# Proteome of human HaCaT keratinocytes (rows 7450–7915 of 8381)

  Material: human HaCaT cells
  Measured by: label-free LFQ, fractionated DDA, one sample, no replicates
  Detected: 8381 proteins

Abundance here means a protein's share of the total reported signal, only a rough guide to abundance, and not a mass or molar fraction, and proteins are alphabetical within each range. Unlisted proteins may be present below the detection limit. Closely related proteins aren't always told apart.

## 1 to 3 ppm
  AAMDC (Mth938 domain-containing protein)
  ABCB9 (ABC-type oligopeptide transporter ABCB9)
  ACAT1
  ADCY3 (Adenylate cyclase type 3)
  ADRB2 (Beta-2 adrenergic receptor)
  AFG1L (AFG1-like ATPase)
  AFMID (Kynurenine formamidase)
  AMD1 (S-adenosylmethionine decarboxylase proenzyme)
  ANAPC16 (Anaphase-promoting complex subunit 16)
  ANKRD46 (Ankyrin repeat domain-containing protein 46)
  APBB2 (Amyloid beta precursor protein binding family B member 2)
  APOL3 (Apolipoprotein L3)
  ARHGAP26 (Rho GTPase-activating protein 26)
  ARL13B (ADP-ribosylation factor-like protein 13B)
  ARMCX5 (Armadillo repeat-containing X-linked protein 5)
  ARSA (Arylsulfatase A)
  ATF6 (Cyclic AMP-dependent transcription factor ATF-6 alpha)
  ATP23 (Mitochondrial inner membrane protease ATP23 homolog)
  ATXN7L3B (Ataxin-7-like protein 3B)
  B2R959 (cDNA, FLJ94229, highly similar to Homo sapiens heterogeneous nuclear ribonucleoprotein L (HNRPL),mRNA)
  B3GNT2 (N-acetyllactosaminide beta-1,3-N-acetylglucosaminyltransferase 2)
  B4DFH8 (cDNA FLJ52270, highly similar to Fragile X mental retardation 1 protein)
  BARGIN (Bargin)
  BMP1 (Bone morphogenetic protein 1)
  BRIP1 (Fanconi anemia group J protein)
  C19orf47 (Uncharacterized protein C19orf47)
  C1orf226 (Uncharacterized protein C1orf226)
  C3orf33 (Protein C3orf33)
  CA13 (Carbonic anhydrase 13)
  CABLES1 (CDK5 and ABL1 enzyme substrate 1)
  CADM1 (Cell adhesion molecule 1)
  CAMK2N1 (Calcium/calmodulin-dependent protein kinase II inhibitor 1)
  CAVIN2 (Caveolae-associated protein 2)
  CCNL2 (Cyclin-L2)
  CCPG1 (Cell cycle progression protein 1)
  CD14 (Monocyte differentiation antigen CD14)
  CD274 (Programmed cell death 1 ligand 1)
  CDC42EP2 (Cdc42 effector protein 2)
  CDKN1A (Cyclin-dependent kinase inhibitor 1)
  CENPL (Centromere protein L)
  CEP72 (Centrosomal protein of 72 kDa)
  CFAP418 (Cilia- and flagella-associated protein 418)
  CLCA2 (Calcium-activated chloride channel regulator 2)
  CNOT6 (CCR4-NOT transcription complex subunit 6)
  CPEB2 (Cytoplasmic polyadenylation element-binding protein 2)
  CRY2 (Cryptochrome-2)
  CRYM (Ketimine reductase mu-crystallin)
  CSNK1G2 (Casein kinase I isoform gamma-2)
  CXCL16 (C-X-C motif chemokine 16)
  CYREN (Cell cycle regulator of non-homologous end joining)
  DBF4 (Protein DBF4 homolog A)
  DCUN1D4 (DCN1-like protein 4)
  DENND2D (DENN domain-containing protein 2D)
  DEPDC1B (DEP domain-containing protein 1B)
  DHRS13 (Dehydrogenase/reductase SDR family member 13)
  DMPK (Myotonin-protein kinase)
  DONSON (Protein downstream neighbor of Son)
  DTNB (Dystrobrevin beta)
  DUSP14 (Dual specificity protein phosphatase 14)
  DUSP22 (Dual specificity protein phosphatase 22)
  E2F6 (Transcription factor E2F6)
  EBAG9 (Receptor-binding cancer antigen expressed on SiSo cells)
  EEF1AKMT2 (EEF1A lysine methyltransferase 2)
  EEIG2 (EEIG family member 2)
  EIF2AK3 (Eukaryotic translation initiation factor 2-alpha kinase 3)
  ELK1 (ETS domain-containing protein Elk-1)
  ELOVL7 (Very long chain fatty acid elongase 7)
  ENOSF1 (Mitochondrial enolase superfamily member 1)
  EPC2 (Enhancer of polycomb homolog 2)
  FAM110C (Protein FAM110C)
  FAM133B/FAM133A (Protein FAM133B)
  FAM241A (Uncharacterized protein FAM241A)
  FAM241B (Protein FAM241B)
  FAM76A (Protein FAM76A)
  FANCE (Fanconi anemia group E protein)
  FANCL (E3 ubiquitin-protein ligase FANCL)
  FBXL15 (F-box/LRR-repeat protein 15)
  FBXO46 (F-box only protein 46)
  FBXO5 (F-box only protein 5)
  FBXW2 (F-box/WD repeat-containing protein 2)
  FBXW8 (F-box/WD repeat-containing protein 8)
  FCHSD1 (F-BAR and double SH3 domains protein 1)
  FIZ1 (Flt3-interacting zinc finger protein 1)
  FKRP (Ribitol 5-phosphate transferase FKRP)
  FOXO1 (Forkhead box protein O1)
  FOXRED2 (FAD-dependent oxidoreductase domain-containing protein 2)
  GAB1 (GRB2-associated-binding protein 1)
  GAS8 (Dynein regulatory complex subunit 4)
  GMEB1 (Glucocorticoid modulatory element-binding protein 1)
  GNB5 (Guanine nucleotide-binding protein subunit beta-5)
  GPATCH3 (G patch domain-containing protein 3)
  GPR39 (G-protein coupled receptor 39)
  GRAMD1A (Protein Aster-A)
  GRAMD1B (Protein Aster-B)
  HCFC2 (Host cell factor 2)
  HDAC10 (Polyamine deacetylase HDAC10)
  HECA (Headcase protein homolog)
  HFE (Hereditary hemochromatosis protein)
  HJURP (Holliday junction recognition protein)
  HMG20B (SWI/SNF-related matrix-associated actin-dependent regulator of chromatin subfamily E member 1-related)
  HPS1 (BLOC-3 complex member HPS1)
  IMPACT (Protein IMPACT)
  INTS15 (Integrator complex subunit 15)
  IPP (Actin-binding protein IPP)
  IRX2 (Iroquois-class homeodomain protein IRX-2)
  ITGB1BP1 (Integrin beta-1-binding protein 1)
  ITPR1 (Inositol 1,4,5-trisphosphate receptor)
  JADE3 (Protein Jade-3)
  JDP2 (Jun dimerization protein 2)
  JOSD2 (Josephin-2)
  KATNAL1 (Katanin p60 ATPase-containing subunit A-like 1)
  KATNBL1 (KATNB1-like protein 1)
  KLF4 (Krueppel-like factor 4)
  KLHL12 (Kelch-like protein 12)
  KRT222 (Keratin-like protein KRT222)
  LIMK1 (LIM domain kinase 1)
  MAGED1 (Melanoma-associated antigen D1)
  MAGI3 (Membrane-associated guanylate kinase, WW and PDZ domain-containing protein 3)
  MAML2 (Mastermind-like protein 2)
  MANEA (Glycoprotein endo-alpha-1,2-mannosidase)
  MAP2K5 (Dual specificity mitogen-activated protein kinase kinase 5)
  MAPDA (N6-Methyl-AMP deaminase)
  MAPK12 (Mitogen-activated protein kinase 12)
  MARK1 (Serine/threonine-protein kinase MARK1)
  MBIP (MAP3K12-binding inhibitory protein 1)
  MBLAC1 (Metallo-beta-lactamase domain-containing protein 1)
  MBTPS2 (Membrane-bound transcription factor site-2 protease)
  METAP1D (Methionine aminopeptidase 1D, mitochondrial)
  MFAP3 (Microfibril-associated glycoprotein 3)
  MFSD1 (Lysosomal dipeptide transporter MFSD1)
  MFSD14B (Hippocampus abundant transcript-like protein 1)
  MFSD5 (Molybdate-anion transporter)
  MITF (Microphthalmia-associated transcription factor)
  MLLT10 (Protein AF-10)
  MLLT6 (Protein AF-17)
  MLXIP (MLX-interacting protein)
  MNT (Max-binding protein MNT)
  MON1A (Vacuolar fusion protein MON1 homolog A)
  MPV17L2 (Mpv17-like protein 2)
  MTF1 (Metal regulatory transcription factor 1)
  MTG2 (Mitochondrial ribosome-associated GTPase 2)
  MTRF1L (Peptide chain release factor 1-like, mitochondrial)
  MTSS2 (Protein MTSS 2)
  MYSM1 (Deubiquitinase MYSM1)
  N4BP2L2 (NEDD4-binding protein 2-like 2)
  NAV2 (Neuron navigator 2)
  NEK1 (Serine/threonine-protein kinase Nek1)
  NEK2 (Serine/threonine-protein kinase Nek2)
  NEMP1 (Nuclear envelope integral membrane protein 1)
  NFKBIE (NF-kappa-B inhibitor epsilon)
  NFKBIL1 (NF-kappa-B inhibitor-like protein 1)
  NGEF (Ephexin-1)
  NOSTRIN (Nostrin)
  NOTCH3 (Neurogenic locus notch homolog protein 3)
  NRP2 (Neuropilin-2)
  ODF2L (Protein BCAP)
  OIP5 (Protein Mis18-beta)
  PADI3 (Protein-arginine deiminase type-3)
  PANK1 (Pantothenate kinase 1)
  PANK3 (Pantothenate kinase 3)
  PAQR4 (Progestin and adipoQ receptor family member 4)
  PCGF1 (Polycomb group RING finger protein 1)
  PCYOX1L (Prenylcysteine oxidase 1-like)
  PDCD7 (Programmed cell death protein 7)
  PDK3 ([Pyruvate dehydrogenase (acetyl-transferring)] kinase isozyme 3, mitochondrial)
  PER2 (Period circadian protein homolog 2)
  PEX12 (Peroxisome assembly protein 12)
  PHLPP2 (PH domain leucine-rich repeat-containing protein phosphatase 2)
  PIAS2 (E3 SUMO-protein ligase PIAS2)
  PIAS3 (E3 SUMO-protein ligase PIAS3)
  PIP5K1C (Phosphatidylinositol 4-phosphate 5-kinase type-1 gamma)
  PITPNC1 (Cytoplasmic phosphatidylinositol transfer protein 1)
  PKN3 (Serine/threonine-protein kinase N3)
  PLXDC2 (Plexin domain-containing protein 2)
  PLXNB1 (Plexin-B1)
  POLL (DNA polymerase lambda)
  POMT2 (Protein O-mannosyl-transferase 2)
  PPP2R2B (Serine/threonine-protein phosphatase 2A 55 kDa regulatory subunit B beta isoform)
  PRIMPOL (DNA-directed primase/polymerase protein)
  PRODH (Proline dehydrogenase 1, mitochondrial)
  PSRC1 (Proline/serine-rich coiled-coil protein 1)
  PTOV1 (Prostate tumor-overexpressed gene 1 protein)
  PTTG1/PTTG2 (Securin)
  PWWP3A (PWWP domain-containing DNA repair factor 3A)
  PXMP4 (Peroxisomal membrane protein 4)
  Q9NV73 (cDNA FLJ10890 fis, clone NT2RP4002071)
  RAB11FIP4 (Rab11 family-interacting protein 4)
  RAB3IP (Rab-3A-interacting protein)
  RADX (RPA-related protein RADX)
  RFNG (Beta-1,3-N-acetylglucosaminyltransferase radical fringe)
  RGPD1/RGPD2 (RANBP2-like and GRIP domain-containing protein 1)
  RIC8B (Chaperone Ric-8B)
  RILP (Rab-interacting lysosomal protein)
  RLIM (E3 ubiquitin-protein ligase RLIM)
  RMND5B (E3 ubiquitin-protein transferase RMND5B)
  RNF168 (E3 ubiquitin-protein ligase RNF168)
  RNF26 (E3 ubiquitin-protein ligase RNF26)
  RNF8 (E3 ubiquitin-protein ligase RNF8)
  RNFT1 (E3 ubiquitin-protein ligase RNFT1)
  RPS6KC1 (Ribosomal protein S6 kinase delta-1)
  RSAD1 (Radical S-adenosyl methionine domain-containing protein 1, mitochondrial)
  RYBP (RING1 and YY1-binding protein)
  SAYSD1 (SAYSvFN domain-containing protein 1)
  SCAND1 (SCAN domain-containing protein 1)
  SCAPER (S phase cyclin A-associated protein in the endoplasmic reticulum)
  SCLT1 (Sodium channel and clathrin linker 1)
  SCYL3 (Protein-associating with the carboxyl-terminal domain of ezrin)
  SELENBP1 (Methanethiol oxidase)
  SELENOK (Selenoprotein K)
  SELENON (Selenoprotein N)
  SENP7 (Sentrin-specific protease 7)
  SERGEF (Secretion-regulating guanine nucleotide exchange factor)
  SFMBT1 (Scm-like with four MBT domains protein 1)
  SGK3 (Serine/threonine-protein kinase Sgk3)
  SKA2 (Spindle and kinetochore-associated protein 2)
  SKI (Ski oncogene)
  SLC16A2 (Monocarboxylate transporter 8)
  SLC18B1 (MFS-type transporter SLC18B1)
  SLC25A16 (Solute carrier family 25 member 16)
  SLC25A28 (Mitoferrin-2)
  SLC25A29 (Mitochondrial basic amino acids transporter)
  SLC2A8 (Solute carrier family 2, facilitated glucose transporter member 8)
  SLC9A7 (Sodium/hydrogen exchanger 7)
  SLFN13 (Schlafen family member 13)
  SMIM20 (Small integral membrane protein 20)
  SMIM26 (Small integral membrane protein 26)
  SMYD4 (Protein-lysine N-methyltransferase SMYD4)
  SORT1 (Sortilin)
  SPATA2 (Spermatogenesis-associated protein 2)
  SPHK1 (Sphingosine kinase 1)
  SUPT3H (Transcription initiation protein SPT3 homolog)
  SUV39H2 (Histone-lysine N-methyltransferase SUV39H2)
  SVBP (Small vasohibin-binding protein)
  SYCP1 (Synaptonemal complex protein 1)
  TBC1D22B (TBC1 domain family member 22B)
  TBC1D7 (TBC1 domain family member 7)
  TBC1D8 (TBC1 domain family member 8)
  TBPL1 (TATA box-binding protein-like 1)
  TECPR2 (Tectonin beta-propeller repeat-containing protein 2)
  TGFB1 (Transforming growth factor beta-1 proprotein)
  TGFBR3 (Transforming growth factor beta receptor type 3)
  TIAM1 (Rho guanine nucleotide exchange factor TIAM1)
  TM7SF3 (Transmembrane 7 superfamily member 3)
  TMC6 (Transmembrane channel-like protein 6)
  TMCO6 (Transmembrane and coiled-coil domain-containing protein 6)
  TMEM186 (Transmembrane protein 186)
  TMEM39A (Transmembrane protein 39A)
  TMEM65 (Transmembrane protein 65)
  TNFAIP3 (Tumor necrosis factor alpha-induced protein 3)
  TPGS1 (Tubulin polyglutamylase complex subunit 1)
  TRDMT1 (tRNA (cytosine(38)-C(5))-methyltransferase)
  TRIM2 (Tripartite motif-containing protein 2)
  TROAP (Tastin)
  TRPV4 (Transient receptor potential cation channel subfamily V member 4)
  TSPAN13/TSPAN31 (Tetraspanin-13)
  TTC39B (Tetratricopeptide repeat protein 39B)
  TUBB8 (Tubulin beta-8 chain)
  TXNRD3 (Thioredoxin reductase 3)
  UBTD2 (Ubiquitin domain-containing protein 2)
  UGCG (Ceramide glucosyltransferase)
  USP37 (Ubiquitin carboxyl-terminal hydrolase 37)
  USP46 (Ubiquitin carboxyl-terminal hydrolase 46)
  WDCP (WD repeat and coiled-coil-containing protein)
  WDSUB1 (WD repeat, SAM and U-box domain-containing protein 1)
  ZBTB14 (Zinc finger and BTB domain-containing protein 14)
  ZFYVE9 (Zinc finger FYVE domain-containing protein 9)
  ZHX1 (Zinc fingers and homeoboxes protein 1)
  ZHX3 (Zinc fingers and homeoboxes protein 3)
  ZNF12 (Zinc finger protein 12)
  ZNF146 (Zinc finger protein OZF)
  ZNF264 (Zinc finger protein 264)
  ZNF276 (Zinc finger protein 276)
  ZNF428 (Zinc finger protein 428)
  ZNF516 (Zinc finger protein 516)
  ZNF655 (Zinc finger protein 655)
  ZNF664 (Zinc finger protein 664)
  ZNF740 (Zinc finger protein 740)
  ZNRF1 (E3 ubiquitin-protein ligase ZNRF1)
  ZXDC (Zinc finger protein ZXDC)

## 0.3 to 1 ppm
  A0A1B0GUL7
  A8K7A4 (Methionine adenosyltransferase 2 subunit beta)
  ACAP3 (Arf-GAP with coiled-coil, ANK repeat and PH domain-containing protein 3)
  ADAT3 (Probable inactive tRNA-specific adenosine deaminase-like protein 3)
  ADIPOR1 (Adiponectin receptor protein 1)
  AHI1 (Jouberin)
  AIG1 (Androgen-induced gene 1 protein)
  AMZ2 (Archaemetzincin-2)
  AP5M1 (AP-5 complex subunit mu-1)
  ARG1 (Arginase-1)
  ARHGAP19 (Rho GTPase-activating protein 19)
  ARL10 (ADP-ribosylation factor-like protein 10)
  ATG4A (Cysteine protease ATG4A)
  ATG4C (Cysteine protease ATG4C)
  ATP13A2 (Polyamine-transporting ATPase 13A2)
  B3GNT3 (N-acetyllactosaminide beta-1,3-N-acetylglucosaminyltransferase 3)
  BACE2 (Beta-secretase 2)
  BMAL1 (Basic helix-loop-helix ARNT-like protein 1)
  BMPR2 (Bone morphogenetic protein receptor type-2)
  BRD9 (Bromodomain-containing protein 9)
  BRPF3 (Bromodomain and PHD finger-containing protein 3)
  C11orf52 (Uncharacterized protein C11orf52)
  C1orf43 (Protein C1orf43)
  C2orf76 (UPF0538 protein C2orf76)
  CALML5 (Calmodulin-like protein 5)
  CARS1 (Cysteine--tRNA ligase, cytoplasmic)
  CCDC167 (Coiled-coil domain-containing protein 167)
  CCND3 (G1/S-specific cyclin-D3)
  CCNQ (Cyclin-Q)
  CD40 (Tumor necrosis factor receptor superfamily member 5)
  CDC7 (Cell division cycle 7-related protein kinase)
  CDK10 (Cyclin-dependent kinase 10)
  CENPVL2/CENPVL1/CENPVL3 (Centromere protein V-like protein 2)
  CEP120 (Centrosomal protein of 120 kDa)
  CFAP410 (Cilia- and flagella-associated protein 410)
  CHPT1 (Cholinephosphotransferase 1)
  CNTROB (Centrobin)
  CTDNEP1 (CTD nuclear envelope phosphatase 1)
  CTNNBIP1 (Beta-catenin-interacting protein 1)
  CYP4X1 (Cytochrome P450 4X1)
  DCAF10 (DDB1- and CUL4-associated factor 10)
  DCAF15 (DDB1- and CUL4-associated factor 15)
  DCLRE1C (Protein artemis)
  DCTN5 (Dynactin subunit 5)
  DNAJC14 (DnaJ homolog subfamily C member 14)
  DPH3 (Diphthamide biosynthesis protein 3)
  EIF4E3 (Eukaryotic translation initiation factor 4E type 3)
  ENTPD6 (Ectonucleoside triphosphate diphosphohydrolase 6)
  EPHX4 (Epoxide hydrolase 4)
  ESCO1 (N-acetyltransferase ESCO1)
  EVI5L (EVI5-like protein)
  EXTL2 (Exostosin-like 2)
  F4ZW66 (NF110b)
  FAAH (Fatty-acid amide hydrolase 1)
  FAM210B (Protein FAM210B, mitochondrial)
  FANCF (Fanconi anemia group F protein)
  GALNT10 (Polypeptide N-acetylgalactosaminyltransferase 10)
  GFOD2 (Glucose-fructose oxidoreductase domain-containing protein 2)
  GPCPD1 (Glycerophosphocholine phosphodiesterase GPCPD1)
  GRB10 (Growth factor receptor-bound protein 10)
  GSDMC (Gasdermin-C)
  GXYLT1 (Glucoside xylosyltransferase 1)
  HGSNAT (Heparan-alpha-glucosaminide N-acetyltransferase)
  HIVEP1 (Zinc finger protein 40)
  HPS4 (BLOC-3 complex member HPS4)
  HYAL2 (Hyaluronidase-2)
  HYKK (Hydroxylysine kinase)
  ID3 (DNA-binding protein inhibitor ID-3)
  IFT43 (Intraflagellar transport protein 43 homolog)
  IGSF9 (Protein turtle homolog A)
  IMMP1L (Mitochondrial inner membrane protease subunit 1)
  IRX4 (Iroquois-class homeodomain protein IRX-4)
  ITGB4 (Integrin beta)
  JMJD8 (JmjC domain-containing protein 8)
  KIAA0513 (Uncharacterized protein KIAA0513)
  KLF3 (Krueppel-like factor 3)
  KRTCAP3 (Keratinocyte-associated protein 3)
  LCOR (Ligand-dependent corepressor)
  LIPE (Hormone-sensitive lipase)
  LRATD1 (Protein LRATD1)
  MACIR (Macrophage immunometabolism regulator)
  MAD2L2 (Mitotic spindle assembly checkpoint protein MAD2B)
  MAN2A2 (Alpha-mannosidase 2x)
  MAN2B2 (Epididymis-specific alpha-mannosidase)
  MAP3K1 (Mitogen-activated protein kinase kinase kinase 1)
  MBTPS1 (Membrane-bound transcription factor site-1 protease)
  MMP2 (72 kDa type IV collagenase)
  MOB1B (MOB kinase activator 1B)
  MRNIP (MRN complex-interacting protein)
  MSRB3 (Peptide-methionine (R)-S-oxide reductase)
  MTMR4 (Phosphatidylinositol-3,5-bisphosphate 3-phosphatase MTMR4)
  NAPEPLD (N-acyl-phosphatidylethanolamine-hydrolyzing phospholipase D)
  NEMP2 (Nuclear envelope integral membrane protein 2)
  NEU3 (Sialidase-3)
  NME6 (Nucleoside diphosphate kinase 6)
  NUS1 (Dehydrodolichyl diphosphate synthase complex subunit NUS1)
  OBSCN (Obscurin)
  ODC1 (Ornithine decarboxylase)
  OLFML2A (Olfactomedin-like protein 2A)
  OTUD3 (OTU domain-containing protein 3)
  PDE8A (High affinity cAMP-specific and IBMX-insensitive 3',5'-cyclic phosphodiesterase 8A)
  PER1 (Period circadian protein homolog 1)
  PEX10 (Peroxisome biogenesis factor 10)
  PIGA (Phosphatidylinositol N-acetylglucosaminyltransferase subunit A)
  PLA2G6 (85/88 kDa calcium-independent phospholipase A2)
  PLEKHJ1 (Pleckstrin homology domain-containing family J member 1)
  POC1A (POC1 centriolar protein homolog A)
  PPRC1 (Peroxisome proliferator-activated receptor gamma coactivator-related protein 1)
  PRELID1 (PRELI domain-containing protein 1, mitochondrial)
  PRR3 (Proline-rich protein 3)
  PTPN18 (Tyrosine-protein phosphatase non-receptor type 18)
  PTTG1IP (Pituitary tumor-transforming gene 1 protein-interacting protein)
  Q59FK2 (Selenocysteine lyase)
  Q96MH4 (cDNA FLJ32377 fis, clone SKMUS1000014, highly similar to Polyubiquitin 9)
  RAB11FIP2 (Rab11 family-interacting protein 2)
  RAB15 (Ras-related protein Rab-15)
  RAF1 (RAF proto-oncogene serine/threonine-protein kinase)
  RASSF1 (Ras association domain-containing protein 1)
  RBFA (Putative ribosome-binding factor A, mitochondrial)
  RNF128 (E3 ubiquitin-protein ligase RNF128)
  RNF216 (E3 ubiquitin-protein ligase RNF216)
  RNF5 (E3 ubiquitin-protein ligase RNF5)
  RNF6 (E3 ubiquitin-protein ligase RNF6)
  RPGR (X-linked retinitis pigmentosa GTPase regulator)
  RRM2B (Ribonucleoside-diphosphate reductase subunit M2 B)
  RTL10 (Protein Bop)
  RUNDC1 (RUN domain-containing protein 1)
  RUNX2 (Runt-related transcription factor 2)
  SBSN (Suprabasin)
  SCAP (Sterol regulatory element-binding protein cleavage-activating protein)
  SDHAF3 (Succinate dehydrogenase assembly factor 3, mitochondrial)
  SESTD1 (SEC14 domain and spectrin repeat-containing protein 1)
  SFXN5 (Sideroflexin-5)
  SH3TC1 (SH3 domain and tetratricopeptide repeat-containing protein 1)
  SHFL (Shiftless antiviral inhibitor of ribosomal frameshifting protein)
  SLC29A2 (Equilibrative nucleoside transporter 2)
  SLC35B3 (Adenosine 3'-phospho 5'-phosphosulfate transporter 2)
  SLC35D2 (Nucleotide sugar transporter SLC35D2)
  SLC39A11 (Zinc transporter ZIP11)
  SLC7A11 (Cystine/glutamate transporter)
  SLC9A8 (Sodium/hydrogen exchanger 8)
  SLF1 (SMC5-SMC6 complex localization factor protein 1)
  SMPD1 (Sphingomyelin phosphodiesterase)
  SNAPC5 (snRNA-activating protein complex subunit 5)
  SPA17 (Sperm surface protein Sp17)
  SPIN4 (Spindlin-4)
  SPPL2B (Signal peptide peptidase-like 2B)
  ST3GAL1 (CMP-N-acetylneuraminate-beta-galactosamide-alpha-2,3-sialyltransferase 1)
  ST3GAL4 (CMP-N-acetylneuraminate-beta-galactosamide-alpha-2,3-sialyltransferase 4)
  STK11 (Serine/threonine-protein kinase STK11)
  STRADA (STE20-related kinase adapter protein alpha)
  SUCO (SUN domain-containing ossification factor)
  TAF9B (Transcription initiation factor TFIID subunit 9B)
  TBRG1 (Transforming growth factor beta regulator 1)
  TCF19 (Transcription factor 19)
  TCTN2 (Tectonic-2)
  TDRP (Testis development-related protein)
  TNFRSF12A (Tumor necrosis factor receptor superfamily member 12A)
  TPCN1 (Two pore channel protein 1)
  TRIM37 (E3 ubiquitin-protein ligase TRIM37)
  TRIM41 (E3 ubiquitin-protein ligase TRIM41)
  TRIQK (Triple QxxK/R motif-containing protein)
  TSPYL2 (Testis-specific Y-encoded-like protein 2)
  TSTD2 (Thiosulfate sulfurtransferase/rhodanese-like domain-containing protein 2)
  TTC3 (E3 ubiquitin-protein ligase TTC3)
  TYW3 (tRNA wybutosine-synthesizing protein 3 homolog)
  UBE2Q2 (Ubiquitin-conjugating enzyme E2 Q2)
  UBE2W (Ubiquitin-conjugating enzyme E2 W)
  UBE3D (E3 ubiquitin-protein ligase E3D)
  UBN2 (Ubinuclein-2)
  UPRT (Uracil phosphoribosyltransferase homolog)
  VAMP4 (Vesicle-associated membrane protein 4)
  WHAMM (WASP homolog-associated protein with actin, membranes and microtubules)
  ZBED2 (Zinc finger BED domain-containing protein 2)
  ZBED4 (Zinc finger BED domain-containing protein 4)
  ZBED5 (Zinc finger BED domain-containing protein 5)
  ZBTB17 (Zinc finger and BTB domain-containing protein 17)
  ZBTB2 (Zinc finger and BTB domain-containing protein 2)
  ZHX2 (Zinc fingers and homeoboxes protein 2)
  ZMYND19 (Zinc finger MYND domain-containing protein 19)
  ZNF195 (Zinc finger protein 195)
  ZNF319 (Zinc finger protein 319)
  ZNF335 (Zinc finger protein 335)
  ZNF48 (Zinc finger protein 48)
  ZNF7 (Zinc finger protein 7)
  ZNF703 (Zinc finger protein 703)
  ZNF724 (Zinc finger protein 724)